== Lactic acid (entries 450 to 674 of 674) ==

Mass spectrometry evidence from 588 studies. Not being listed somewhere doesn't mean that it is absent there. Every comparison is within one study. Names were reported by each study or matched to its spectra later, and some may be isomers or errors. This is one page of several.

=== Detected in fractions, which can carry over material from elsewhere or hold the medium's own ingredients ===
induced neural stem cells, culture medium (Homo sapiens)	1 study
BT-474 cells, culture medium (Homo sapiens)	1 study
erythrocyte culture medium, culture medium (Homo sapiens)	1 study
erythrocyte culture medium, culture medium (Homo sapiens with Babesia divergens)	1 study
lymphoblastoid cell lines, culture medium (Homo sapiens)	1 study
skeletal muscle, mitochondria (Mus musculus)	1 study
C2C12 myotubes, culture medium (Mus musculus)	1 study
cortical astrocytes, culture medium (Mus musculus)	1 study
heart interstitial fluid, interstitial fluid (Mus musculus)	1 study
kidney interstitial fluid, interstitial fluid (Mus musculus)	1 study
liver interstitial fluid, interstitial fluid (Mus musculus)	1 study
lung interstitial fluid, interstitial fluid (Mus musculus)	1 study
mesenchymal stem cells, cytosol (Mus musculus)	1 study
mesenchymal stem cells, mitochondria (Mus musculus)	1 study
brain, tissue homogenate supernatant (Mus musculus with Staphylococcus aureus)	1 study
galea, tissue homogenate supernatant (Mus musculus with Staphylococcus aureus)	1 study
periprosthetic tissue, tissue homogenate supernatant (Mus musculus with Staphylococcus aureus)	1 study
cultured cells, culture medium (Salmonella enterica)	1 study
cultured cells, culture medium (Streptococcus mutans)	1 study
HEC-1-A cells, culture medium (Streptococcus pyogenes with Homo sapiens)	1 study
cultured cells, culture medium (Veillonella parvula)	1 study
reactor water, culture medium (microbial community)	1 study

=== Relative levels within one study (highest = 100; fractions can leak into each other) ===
Quercus ilex: root 100, leaf 11, acorn 10
Mus musculus: heart 100, liver 68, kidney 64, lung 25
Mus musculus: heart interstitial fluid interstitial fluid 100, liver interstitial fluid interstitial fluid 66, kidney interstitial fluid interstitial fluid 48, lung interstitial fluid interstitial fluid 31

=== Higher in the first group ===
human 143B osteosarcoma cells | antimycin and myxothiazol (24 h) vs ethanol vehicle, in wild-type cells | 2.7× (n=3)
human 143B osteosarcoma cells | antimycin and myxothiazol (24 h) vs ethanol vehicle, in ScURA-expressing cells | 2.2× (n=3)
mouse 3T3-L1 cells | MDI differentiation day 2 vs undifferentiated | 2.1× (n=3)
mouse 3T3-L1 cells | MDI differentiation day 4 vs undifferentiated | 15× (n=3)
mouse 3T3-L1 cells | MDI differentiation day 8 vs undifferentiated | 6× (n=3)
mouse 3T3-L1 cells | day 7 of differentiation vs day 0, control siRNA | 3.2× (n=3)
mouse 3T3-L1 cells | dimethyl-α-KG vs none, Idh3b siRNA, day 7 of differentiation | 1.8× (n=3)
dried blood spots of healthy adult women | after exhaustive exercise vs at rest | 9.4× (n=55)
dried blood spots of healthy adult men | after exhaustive exercise vs at rest | 14× (n=66)
plasma of young adult volunteers | immediately after 90-minute run vs before run | 2× (n=19)
blood plasma of adult humans | nonalcoholic fatty liver disease vs healthy control | 1.9× (n=18)
blood plasma of lactating Holstein cows given a triglyceride infusion and fasted for 16 h | LPS vs saline, 8 h after administration | 2.5× (n=5)
plasma of male Yorkshire swine | DCBI injury and hemorrhagic shock vs sham, 0 min after end of shock | 4.7× (n=5)
plasma of male Yorkshire swine | DCBI injury and hemorrhagic shock vs sham, 120 min after end of shock | 3.3× (n=5)
plasma of male Yorkshire swine | DCBI injury and hemorrhagic shock vs sham, 240 min after end of shock | 2× (n=5)
pulmonary artery plasma from adults with connective tissue disease and suspected or confirmed pulmonary arterial hypertension | peak exercise vs rest | 3.8× (n=61)
pulmonary artery plasma from adults with connective tissue disease and suspected or confirmed pulmonary arterial hypertension | recovery vs rest | 4.1× (n=61)
radial artery plasma from adults with connective tissue disease and suspected or confirmed pulmonary arterial hypertension | peak exercise vs rest | 3.8× (n=55)
radial artery plasma from adults with connective tissue disease and suspected or confirmed pulmonary arterial hypertension | recovery vs rest | 4.3× (n=55)
blood plasma of untrained adult men in the sprint-interval exercise arm | immediately after sprint-interval exercise vs before exercise | 8.8× (n=10)
serum of pet dogs | diabetic vs healthy, both fasted | 2.4× (n=9)
serum of pet dogs | diabetic vs healthy, both fed | 2.7× (n=6)
peripheral blood serum of aged male cynomolgus macaques | high-fat high-sugar diet vs chow diet control | 1.8× (n=3)
serum of human adults | sepsis-induced indirect ARDS vs non-ARDS controls | 2.6× (n=30)
serum of adult zebrafish | antimicrobials vs untreated control | 1.6× (n=8)
mouse bone marrow-derived macrophages | LPS (24 h) vs untreated, in wild type | 4.2× (n=5)
mouse bone marrow-derived macrophages | LPS (24 h) vs untreated, in Nos2 knockout | 3.4× (n=5)
bone marrow-derived macrophages from mice, cultured with L929-conditioned medium | LPS priming and ATP stimulation vs untreated | 1.7× (n=4)
bone marrow-derived macrophages from wild-type mice | LPS priming vs untreated | 3.8× (n=4)
bone marrow-derived macrophages from Ripk3 knockout mice, differentiated in culture with M-CSF | LPS (100 ng/mL, 24 h) vs PBS, in Ripk3 knockout macrophages | 2.6× (n=3)
human iPSC-derived brain organoids | PTEN, TP53, CDKN2A and CDKN2B knockout vs wild type, both 1 month old | 2× (n=5)
human iPSC-derived brain organoids | PTEN and TP53 knockout vs wild type, both 4 months old | 2.5× (n=5)
human iPSC-derived brain organoids | PTEN, TP53, CDKN2A and CDKN2B knockout vs wild type, both 4 months old | 3.3× (n=5)
human iPSC-derived brain organoids | PTEN, TP53 and NF1 knockout vs wild type, all 4 months old | 2.9× (n=5)
human BT-474 breast cancer cells | 0.05 µM rotenone vs untreated (24 h) | 5.5× (n=3)
human BT-474 breast cancer cells | 0.1 µM rotenone vs untreated (24 h) | 5.5× (n=3)
human BT-474 breast cancer cells | 1 µM rotenone vs untreated (24 h) | 5.4× (n=3)
human BT-474 breast cancer cells | 2 µM rotenone vs untreated (24 h) | 5.2× (n=3); this study has 9 more such comparisons
human BT-474 breast cancer cells | 1 µM Fasnall vs vehicle | 2.4× (n=3)
human BT-474 breast cancer cells | 5 µM Fasnall vs vehicle | 6.1× (n=3)
human BT-474 breast cancer cells | 10 µM Fasnall vs vehicle | 7.2× (n=3)
human BT-474 breast cancer cells | 20 µM Fasnall vs vehicle | 7.6× (n=3); this study has 5 more such comparisons
human BT-474 breast cancer cells (intracellular metabolites) | 1 uM Fasnall vs untreated | 8.6× (n=3)
human BT-474 breast cancer cells (intracellular metabolites) | 5 uM Fasnall vs untreated | 20× (n=3)
human BT-474 breast cancer cells (intracellular metabolites) | 40 uM Fasnall vs untreated | 14× (n=3)
human BT-474 breast cancer cells (intracellular metabolites) | 5 mM dimethylmalonate vs untreated | 2× (n=3)
CD4+ T cells isolated from spleens of Fbxo7 LacZ mice and activated in culture with anti-CD3 and anti-CD28 | Fbxo7 LacZ/LacZ mutant vs wild type, both activated for 48 h | 1.9× (n=6)
human CD8+ T cells cultured and transduced with lentivirus | PRODH2 overexpression vs empty vector control | 1.9× (n=5)
activated CD8+ T cells from mouse spleen and lymph nodes, cultured in vitro | GOT1 knockout vs wild type, in serine-replete medium | 1.7× (n=3)
cecal contents of adult C57BL/6 mice | streptomycin treatment vs untreated | 2.3× (n=4)
cecal contents of 129S1/SvImJ mice | high-fat diet (placebo water) vs chow diet | 2.8× (n=4)
cecal contents of 129S1/SvImJ mice | metronidazole vs placebo, both on high-fat diet | 3.3× (n=4)
cecal contents of 129S1/SvImJ mice | vancomycin vs placebo, both on high-fat diet | 2.6× (n=4)
cecal contents of 129S6/SvEvTac mice | metronidazole vs placebo, both on high-fat diet | 3.1× (n=4); this study has 2 more such comparisons
cecal contents of C57BL/6 mice | DSS colitis (1.5% DSS for 5 days) vs control | 4× (n=5)
cecal contents of adult male Swiss Webster mice | conventional microbiota vs germ-free | 1.8× (n=3)
cecal contents of adult male Swiss Webster mice | Clostridium sporogenes mono-colonization vs germ-free | 2.2× (n=4)
cecal contents of specific-pathogen-free female BALB/c mice | fiber-rich diet vs fiber-free diet | 2.8× (n=4)
cerebrospinal fluid of adult NOD-SCID mice | CNS leukemia vs healthy control | 2.2× (n=4)
cortex of mice | decapitation and cryopreservation vs focused microwave fixation | 2.3× (n=3)
Salmonella enterica serovar Typhimurium cells grown in M9 minimal medium | ridA knockout vs wild type | 2× (n=6)
Salmonella enterica cells grown in M9 minimal medium | ridA knockout vs wild type | 4× (n=6)
spent culture medium of Salmonella enterica serovar Typhimurium LT2 | ridA mutant vs wild type, both in minimal medium | 2.2× (n=10)
culture medium conditioned by activated mouse OT-I CD8+ T cells vs cell culture medium without cells, incubated for 48 h | medium after 48 h of activated T cell culture vs blank medium at 48 h | 2.1× (n=3)
Tumor Interstitial Fluid Medium (TIFM) for culturing mouse pancreatic ductal adenocarcinoma cells | spent medium after 24 h with cells vs unspent medium, in TIFM | 2.5× (n=6)
complete vascular smooth muscle cell growth medium vs complete vascular smooth muscle cell growth medium, not exposed to cells | medium conditioned 24 h by pulmonary artery smooth muscle cells vs fresh growth medium | 6.9× (n=3)
mitochondrial fraction of patient-derived H3K27M diffuse intrinsic pontine glioma cells | glutamine-free medium vs regular medium | 1.6× (n=6)
whole zebrafish embryos at 48 h post-fertilization | 5 nM rotenone vs vehicle (DMSO) | 14× (n=3)
whole zebrafish embryos at 48 h post-fertilization | 40 uM Fasnall vs vehicle (DMSO) | 2.7× (n=3)
culture supernatant of human A+ erythrocyte cultures | Babesia divergens infection vs uninfected | 2.2× (n=5)
feces of healthy adult domestic shorthair cats | clindamycin with placebo (days 26-28) vs baseline | 2.8× (n=8)
feces of healthy adult domestic shorthair research cats | clindamycin with placebo (end of 21-day treatment) vs baseline | 24× (n=4)
feces of healthy adult domestic shorthair research cats | clindamycin with synbiotic (end of 21-day treatment) vs baseline | 24× (n=7)
feces of weaned piglets | day 6 vs day -1 in sham-dosed controls | 7.3× (n=4)
feces of adult male Swiss Webster mice | conventional microbiota vs germ-free | 3× (n=3)
feces of female C57BL/6J mice bearing subcutaneous tumors | high-cellulose purified diet vs low-fiber purified diet, both with anti-PD-1 | 2.6× (n=6)
mouse Fh1-/- kidney-derived cell clones CL1 and CL19 vs mouse Fh1fl/fl kidney-derived cells | Fh1 knockout vs Fh1fl/fl, both with non-targeting siRNA | 2.2× (n=5)
heads of adult Drosophila melanogaster | neuronal human alpha-synuclein expression vs control | 2.2× (n=3)
hearts of Sprague-Dawley rats, ex vivo perfused | ischemia-reperfusion injury vs no injury, in sedentary rats | 2× (n=10)
hippocampus of mice | decapitation and cryopreservation vs focused microwave fixation | 2.3× (n=3)
conditioned culture medium of human directly induced neural stem cells derived from fibroblasts | progressive multiple sclerosis vs age-matched control | 2× (n=3)
intestinal epithelial cells from the proximal small intestine of adult Dars2 fl/fl mice | Dars2 knockout vs control, both Dars2 fl/fl mice given tamoxifen | 2× (n=8)
mouse intestinal organoids cultured in IntestiCult medium | 10 mM fructose (24 h) vs control | 16× (n=3)
J774A.1 mouse macrophage cells | 6Pgd knockdown vs empty vector control | 2.1× (n=5)
Fh1 floxed mouse kidney epithelial cells expressing Cas9 | Fh1 knockout vs Fh1 floxed, both with Cas9 only | 1.7× (n=3)
perfusate of isolated pig kidneys perfused normothermically with autologous whole blood | 22 h cold ischemia vs no ischemia, after 240 min of perfusion | 2× (n=6)
perfusate of isolated pig kidneys perfused normothermically with autologous whole blood | 60 min warm ischemia vs no ischemia, after 240 min of perfusion | 2.3× (n=6)
perfusate of isolated pig kidneys perfused normothermically with autologous whole blood | 60 min warm ischemia vs no ischemia, after 60 min of perfusion | 6.7× (n=6)
perfusate of isolated pig kidneys perfused normothermically with autologous whole blood | 240 min vs baseline of perfusion, warm ischemia kidneys | 9× (n=6)
red blood cell based perfusate of isolated normothermically perfused pig kidneys | warm ischemia vs control kidneys, at 4 h of perfusion | 1.8× (n=3)
red blood cell based perfusate of isolated normothermically perfused pig kidneys | warm ischemia vs control kidneys, at 1 h of perfusion | 5.4× (n=3)
red blood cell based perfusate of isolated normothermically perfused pig kidneys | 4 h of perfusion vs baseline in control kidneys | 10× (n=3)
red blood cell based perfusate of isolated normothermically perfused pig kidneys | 4 h of perfusion vs baseline in warm ischemia kidneys | 15× (n=3)
red blood cell based perfusate of isolated normothermically perfused pig kidneys | 4 h of perfusion vs baseline in cold ischemia kidneys | 8.6× (n=4)
human Kuramochi ovarian cancer cells adapted to 320 uM olaparib vs human Kuramochi ovarian cancer cells, drug-naive parental | olaparib-resistant (T320) vs drug-naive parental, both off drug | 3.2× (n=3)
whole 7-day-old zebrafish larvae | ndufs2-/- vs wild type | 6.9× (n=3)
liver of adult male and female C57BL/6J mice | high-fat diet vs normal chow diet | 1.7× (n=39)
liver of male obese-prone CD Sprague Dawley rats fed a high-fat/high-sucrose diet | GalNAc-siChREBP vs GalNAc-siCtrl | 1.5× (n=4)
human MDS-L myelodysplastic syndrome cells | 1 nM OT82 vs untreated | 1.7× (n=4)
human MiaPaCa-2 pancreatic cancer cells | adaptation to 25 uM cystine for 4 weeks vs control | 1.7× (n=3)
tumor tissue from people with fibrolamellar carcinoma vs liver tissue from people | primary fibrolamellar carcinoma vs adjacent non-malignant liver | 1.9× (n=6)
leukodepleted packed red blood cells from healthy adult donors in ACD-A/AS-3 additive solution, cold-stored | 42 days of cold storage vs 1 day | 3.8× (n=6)
leukodepleted packed red blood cells from healthy adult donors in ACD-A/AS-3 additive solution, cold-stored | 7 days of cold storage vs 1 day | 1.7× (n=6)
human SEM leukemia cells | pyruvate and uridine supplementation vs none, both with 50 uM BCS | 1.6× (n=3)
human SGBS cells differentiated in culture into adipocytes | rosiglitazone vs untreated differentiation | 8.5× (n=4)
human SGBS cells differentiated in culture into adipocytes | 10 µM MINCH vs untreated | 4.2× (n=4)
culture medium (supernatant) of human SGBS cells differentiated into adipocytes | rosiglitazone vs untreated differentiation | 2.7× (n=4)
culture medium (supernatant) of human SGBS cells differentiated into adipocytes | 10 µM MINCH vs untreated | 2.2× (n=4)
human small airway epithelial cells in culture | hMPV 15 h vs hMPV 0 h | 9.2× (n=3)
human small airway epithelial cells in culture | hMPV 24 h vs hMPV 0 h | 17× (n=3)
human small airway epithelial cells in culture | RSV 15 h vs RSV 0 h | 13× (n=3)
small cell lung cancer cells derived from Rb1/Trp53 floxed (RP) mouse tumours | ASCL1-high neuroendocrine floaters vs ASCL1-low non-neuroendocrine stickers | 4.1× (n=10)
Gr1-positive tumor-associated myeloid cells isolated by magnetic beads from brain tumors of glioma-bearing mice | radiation plus nanoparticle therapy vs radiation alone | 2.3× (n=3)

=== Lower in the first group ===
mouse 3T3-L1 cells | Idh3b siRNA vs control siRNA, day 7 of differentiation | 6.7× (n=3)
human A375 melanoma cells | vemurafenib-resistant vs parental | 4.2× (n=4)
human BIN-67 ovarian cancer cells | glucose deprivation (24 h) vs untreated | 17× (n=4)
blood plasma of rats | bacitracin and streptomycin vs no antibiotics, both on normal diet | 1.5× (n=6)
serum of adult male C57BL/6J mice | continuous isoflurane anesthesia vs cervical dislocation | 3.4× (n=7)
serum of adult male C57BL/6J mice | ketamine anesthesia vs cervical dislocation | 5× (n=7)
serum of adult male C57BL/6J mice | pentobarbital anesthesia vs cervical dislocation | 2.4× (n=7)
serum of human adults | sepsis-induced direct ARDS vs sepsis-induced indirect ARDS | 1.6× (n=30)
serum of adult mice after cecal ligation and puncture vs serum of adult mice after sham surgery | cecal ligation and puncture vs sham surgery, both gavaged with 12C-serine | 1.7× (n=4)
bone marrow-derived macrophages from mice | LPS + IFN-gamma (18 h) vs untreated, in Hif1a knockout cells | 1.9× (n=4)
human BT-474 breast cancer cells | 1 mM dimethylmalonate vs untreated | 1.7× (n=3)
human BT-474 breast cancer cells | 5 mM dimethylmalonate vs untreated | 1.8× (n=3)
CD8+ T cells purified from mouse spleen and stimulated with anti-CD3 for 72 h | Sirt2 knockout vs wild type | 1.7× (n=4)
activated splenic naive CD8+ T cells from male C57BL/6J mice, cultured with anti-CD3, anti-CD28 and IL-2 for 24 h | G6pd knockout vs G6pd control | 2.9× (n=3)
cecal content of cefoperazone-treated adult C57BL/6 mice | 30 h after C. difficile challenge vs before challenge | 6.5× (n=7)
luminal contents of the colon of C57BL/6 mice | amoxicillin vs vehicle | 2.8× (n=5)
cells of Staphylococcus aureus hVISA strain MM66 | VISA mutant 3 vs parent strain MM66 | 1.6× (n=3)
cultured bloodstream-form Trypanosoma brucei brucei strain 427 cells | MIPS15 (1 µM, 5 h) vs DMSO | 1.9× (n=4)
SAM1 SAM2 double-knockout Saccharomyces cerevisiae cells (CEN.PK) | 6 h after SAM withdrawal vs 0 h | 2.2× (n=3)
Bacillus subtilis mneP mneS mutant cells grown in LB | 0.15 mM MnCl2 vs untreated | 2.4× (n=3)
Bacillus subtilis yqgC sodA double mutant cells grown in LB | 0.15 mM MnCl2 vs untreated | 1.7× (n=3)
Bacillus subtilis CU1065 cells grown in LB | 0.15 mM MnCl2 for 60 min vs untreated, mneP mneS deletion | 2.7× (n=3)
Bacillus subtilis CU1065 cells grown in LB | 0.15 mM MnCl2 for 60 min vs untreated, sodA deletion | 15× (n=3)
Bacillus subtilis CU1065 cells grown in LB | 0.15 mM MnCl2 for 60 min vs untreated, yqgC deletion | 52× (n=3)
Salmonella enterica cells grown in MOPS-glucose minimal medium | 400 µM H2O2 (30 min) vs untreated | 6.8× (n=5)
culture medium of human DIPG IV H3K27M glioma cells | glutamine-free medium with alpha-ketoglutarate vs regular medium with glutamine | 1.5× (n=3)
culture medium of human DIPG XVII H3K27M glioma cells | glutamine-free medium with alpha-ketoglutarate vs regular medium with glutamine | 6× (n=3)
luminal contents of the distal small intestine of C57BL/6 mice | amoxicillin vs vehicle | 5.6× (n=6)
epididymal white adipose tissue of adult male C57BL/6J mice | continuous isoflurane anesthesia vs cervical dislocation | 1.6× (n=8)
epididymal white adipose tissue of adult male C57BL/6J mice | ketamine anesthesia vs cervical dislocation | 2.4× (n=8)
feces of germ-free C57BL/6 mice | Bacteroides acidifaciens colonization vs germ-free | 6.5× (n=4)
feces of germ-free C57BL/6 mice | Escherichia coli colonization vs germ-free | 7.5× (n=3)
stool of mice | 11 Gy irradiation vs not irradiated, both after iron dextran infusion | 3.5× (n=5)
stool of people with primary Clostridioides difficile infection | week 4 vs week 1 after diagnosis | 2× (n=36)
feces of adult C57BL/6 mice | Altered Schaedler Flora colonization vs germ-free | 1.9× (n=7)
flag leaves of bread wheat cultivar Sonalika | high temperature vs control temperature, 7 days | 1.8× (n=6)
gastrocnemius muscle of 20-month-old male C57Bl6J mice | acute lung injury (intratracheal LPS) vs sham | 1.5× (n=10)
cultured human glioma cells transduced with vector | IDH1 shRNA knockdown vs empty vector | 1.6× (n=5)
heart of adult male C57BL/6J mice | continuous isoflurane anesthesia vs cervical dislocation | 5.7× (n=8)
heart of adult male C57BL/6J mice | ketamine anesthesia vs cervical dislocation | 3.9× (n=8)
heart of adult male C57BL/6J mice | pentobarbital anesthesia vs cervical dislocation | 6.1× (n=8)
HY19636 mouse pancreatic ductal adenocarcinoma cells | DRP-104 vs untreated | 2.8× (n=3)
P. falciparum 3D7-infected human erythrocyte cultures | indolmycin vs untreated, 88 h after drug administration (second cycle, 44 hpi) | 1.9× (n=3)
magnetically enriched Plasmodium falciparum 3D7-infected human red blood cells in culture | MMV019721 (10x IC50, 2.5 h) vs untreated | 1.5× (n=6)
MACS-purified trophozoite-stage Plasmodium falciparum-infected red blood cells from culture | atovaquone (10x IC50, 2.5 h) vs untreated | 1.6× (n=3)
human K562 cells cultured in RPMI | 100 nM folic acid vs 2,000 nM folic acid (6 days) | 2× (n=4)
human K562 cells | 0 nM vs 2000 nM folic acid for 48 h | 1.7× (n=3)
human K562 cells | 100 nM folic acid for 1 day vs 2,000 nM folic acid | 1.6× (n=4)
human K562 cells | 100 nM folic acid for 4 days vs 2,000 nM folic acid | 3.6× (n=4)
human K562 cells | 100 nM folic acid for 8 days vs 2,000 nM folic acid | 2.1× (n=3)
human K562 cells | 100 nM vs 2000 nM folic acid for 6 days, both with vehicle | 3.1× (n=4)
kidney of adult mice | cecal ligation and puncture sepsis (24 h) vs sham, both given 12C-serine | 2.5× (n=4)
rosette leaves of 3-week-old Arabidopsis thaliana Col-0 (DR5 line) plants | drought for 14 days vs well-watered, wild type | 3.4× (n=5)
liver of adult male C57BL/6J mice | continuous isoflurane anesthesia vs cervical dislocation | 2.4× (n=8)
liver of adult male C57BL/6J mice | ketamine anesthesia vs cervical dislocation | 2.6× (n=8)
liver of adult male C57BL/6J mice | pentobarbital anesthesia vs cervical dislocation | 2× (n=8)
liver of 1-year-old rats | human amylin transgenic (HIP) vs wild type | 1.9× (n=10)
liver of adult male and female C57BL/6J mice | high-fat diet with 1.5% BHA vs high-fat diet alone | 1.7× (n=14)
human MDA-MB-231 breast cancer cells | radioresistant vs parental cells | 2.2× (n=5)
mouse erythroleukemia (MEL) cells in culture | 100 nM folic acid for 4 days vs 2,000 nM folic acid | 1.9× (n=4)
mouse erythroleukemia (MEL) cells in culture | 100 nM folic acid for 6 days vs 2,000 nM folic acid | 4.9× (n=3)
mouse erythroleukemia (MEL) cells in culture | 100 nM folic acid for 8 days vs 2,000 nM folic acid | 7.9× (n=3)
bone marrow mesenchymal stem cells from mouse, commercially obtained, cultured | hypoxia vs normoxia | 4.4× (n=4)
cytosolic fraction of mouse bone marrow mesenchymal stem cells, cultured | hypoxia vs normoxia | 1.8× (n=4)
mitochondrial fraction of mouse bone marrow mesenchymal stem cells, cultured | hypoxia vs normoxia | 2.3× (n=4)
luminal contents of the mid small intestine of C57BL/6 mice | amoxicillin vs vehicle | 3.4× (n=6)
whole seedlings of Arabidopsis thaliana Col-0 grown in liquid culture | Ky-2 vs untreated, no NaCl | 2× (n=3)
gastrocnemius skeletal muscle of adult male C57BL/6J mice | continuous isoflurane anesthesia vs cervical dislocation | 2.6× (n=8)
gastrocnemius skeletal muscle of adult male C57BL/6J mice | ketamine anesthesia vs cervical dislocation | 4.8× (n=8)
gastrocnemius skeletal muscle of adult male C57BL/6J mice | pentobarbital anesthesia vs cervical dislocation | 3.1× (n=8)
gastrocnemius muscle of mice | muscle insulin receptor and IGF-1 receptor double knockout vs floxed control, both given saline | 1.6× (n=6)
spleen of mice | cecal ligation and puncture vs sham, both given 12C-serine | 2.5× (n=4)
human U2OS osteosarcoma cells with AP20187-dimerizable PERK | AP20187 24 h vs vehicle, wild-type ATF4 | 1.5× (n=3)
human UMRC-6 clear cell renal carcinoma cells expressing CRISPR guides | SLC1A1 knockout vs non-targeting control guide | 2.7× (n=3)
urine of healthy adult men | metformin treatment vs control | 2× (n=20)
uterine fluid of Holstein dairy cows | cows with metritis vs matched cows without metritis, on the day of metritis diagnosis | 6× (n=52)
whole workers of the forest ant Aphaenogaster picea | two-week acclimation at 4 °C vs room temperature control | 2.6× (n=4)
bodies of adult Drosophila melanogaster flies | high-fat diet (cornmeal + 15% coconut oil) vs non-fat cornmeal diet | 2.3× (n=24)

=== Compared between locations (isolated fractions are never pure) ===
Mus musculus | kidney vs heart | 2.2× lower (n=8)
Mus musculus interstitial fluid | kidney vs heart interstitial fluid | 2.7× lower (n=8)
Mus musculus | liver vs kidney | 29× higher (n=3)
Mus musculus | liver vs heart | 1.7× lower (n=8)
Mus musculus interstitial fluid | liver vs heart interstitial fluid | 2.1× lower (n=8)
Mus musculus | lung vs heart | 4× lower (n=7)
Mus musculus interstitial fluid | lung vs heart interstitial fluid | 2.3× lower (n=8)
Quercus ilex | root vs leaf | 7.8× higher (n=3)
Homo sapiens | CNS vs spleen, on copper replete diet | 1.6× higher (n=6)